Pseudomonas putida Acyl-homoserine lactone acylase QuiP (quiP)

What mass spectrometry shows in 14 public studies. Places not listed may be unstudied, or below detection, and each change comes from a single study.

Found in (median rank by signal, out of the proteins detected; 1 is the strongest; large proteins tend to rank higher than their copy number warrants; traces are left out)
cultured cells — #1000 of 2000 (13 studies, middle half 940 to 1100)

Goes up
acetate vs glucose as carbon source, in Pseudomonas putida KT2440 wild-type strain cultures: 1.6-fold (n=3)
CRISPRi PP_0751+PP_4192 vs control strain, in Pseudomonas putida KT2440 CRISPRi strains engineered for isoprenol production: 2.6-fold (n=3)
gacA E197K and fabB L77P double mutant vs parental strain, both grown in 100 mM acetate, in genome-reduced Pseudomonas putida KT2440 SEM1.4 cells grown on acetate minimal medium: 1.9-fold (n=4)

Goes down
L-malate added to D-alanine vs D-alanine alone, in engineered Pseudomonas putida KT2440 strain grown in M9 minimal medium: 3.1-fold (n=3)